Putative antitoxin YutD (yutD) in Bacillus subtilis

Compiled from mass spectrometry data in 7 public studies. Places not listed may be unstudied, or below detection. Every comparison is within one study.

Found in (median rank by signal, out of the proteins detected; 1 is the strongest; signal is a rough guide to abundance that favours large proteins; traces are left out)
cultured cells [rank 960 of 1800 (4 studies, 740 to 1100)]
spores [rank 990 of 1500 (2 studies, 810 to 1200)]
pellicle biofilm [rank 1300 of 2500 (1 study)]

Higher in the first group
3% ethanol (60 min) vs untreated, in stressosome deletion strain, in Bacillus subtilis PY79 cells with clean deletion of rsbRA-rsbS and all other stressosome components: 1.9x (n=3)
3% ethanol (60 min) vs untreated, in rsbRA/rsbS stop-codon strain, in Bacillus subtilis PY79 cells with stop codons in rsbRA and rsbS and deletion of other stressosome components: 2x (n=3)